sspE (Small, acid-soluble spore protein gamma-type), Bacillus subtilis

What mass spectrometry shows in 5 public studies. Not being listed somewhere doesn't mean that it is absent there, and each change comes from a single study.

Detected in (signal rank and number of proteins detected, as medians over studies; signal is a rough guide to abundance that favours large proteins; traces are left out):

- spores and germinating cells  #1 of 1500 (1 study)
- spores  #36 of 1800 (1 study)

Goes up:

- 3% ethanol (60 min) vs untreated, in rsbRA/rsbS stop-codon strain, in Bacillus subtilis PY79 cells with stop codons in rsbRA and rsbS and deletion of other stressosome components: quantified only in Stop ethanol (n=3)
- 20 h vs 8 h of biofilm growth, in pellicle biofilm of Bacillus subtilis NCIB 3610: 2.7× (n=3)

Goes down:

- ymcA deletion vs wild type, late exponential phase, in Bacillus subtilis 168 cells grown in LB: quantified only in WT late exp. (n=4)